# csg (Cell surface glycoprotein), Haloferax volcanii [P25062]

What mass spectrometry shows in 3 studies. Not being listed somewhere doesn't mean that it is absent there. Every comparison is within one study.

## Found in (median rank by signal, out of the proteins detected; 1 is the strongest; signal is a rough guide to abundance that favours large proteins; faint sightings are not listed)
* cultured cells	#51 of 2100 (2 studies, 4 to 98)

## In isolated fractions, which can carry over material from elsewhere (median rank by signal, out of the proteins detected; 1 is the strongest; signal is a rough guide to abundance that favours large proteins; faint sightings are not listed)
* cultured cells, membranes	#14 of 2200 (1 study)
* cultured cells, soluble fraction	#140 of 2200 (1 study)